## Drosophila melanogaster Dmel\CG30392 – Uncharacterized protein, isoform A [Q8MLW4]

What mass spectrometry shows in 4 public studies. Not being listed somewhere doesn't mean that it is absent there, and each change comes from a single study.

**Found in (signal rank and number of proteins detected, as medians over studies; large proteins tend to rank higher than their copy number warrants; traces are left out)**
- larva; no. 2800 of 5100 (2 studies, 2500 to 3100)
- prepupa; no. 3300 of 6900 (1 study)
- testis; no. 3900 of 5700 (1 study)

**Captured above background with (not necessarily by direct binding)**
- active TurboID-Rab2 Q65L vs inactive TurboID-Rab2 S20N [streptavidin pull-downs of biotinylated proteins from flies with pan-neuronal expression of TurboID-Rab2]: 2-fold (n=4)